== White adipose tissue metabolites in mouse cecal ligation and puncture sepsis versus sham surgery (LC-MS, negative mode) ==

Cecal ligation and puncture (CLP) punctures a tied-off portion of the cecum so that gut bacteria leak into the abdomen, producing polymicrobial sepsis; sham mice undergo the same surgery without ligation or puncture. Both groups received saline, the antibiotic imipenem/cilastatin and water by gavage, and white adipose tissue was harvested after perfusion 24 hours later.

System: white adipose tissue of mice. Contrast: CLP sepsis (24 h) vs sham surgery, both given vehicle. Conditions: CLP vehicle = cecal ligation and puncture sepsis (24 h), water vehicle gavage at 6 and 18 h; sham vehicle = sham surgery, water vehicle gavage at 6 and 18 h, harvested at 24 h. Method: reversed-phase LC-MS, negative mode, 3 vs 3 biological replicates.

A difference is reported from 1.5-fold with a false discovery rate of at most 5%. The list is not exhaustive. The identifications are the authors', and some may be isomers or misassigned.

Of 35 compounds tested, 1 was higher and none lower in “CLP vehicle” than in “sham vehicle”.

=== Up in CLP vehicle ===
Itaconic acid: 330-fold, 3/3 agree.

Itaconic acid, which is made from cis-aconitate by the enzyme IRG1 (ACOD1) in activated macrophages and other myeloid cells, is barely detected in sham fat and rises sharply after CLP. Because it comes mainly from immune cells, the increase may partly reflect inflammatory cells infiltrating the tissue or itaconate arriving from the circulation, not production by adipocytes themselves.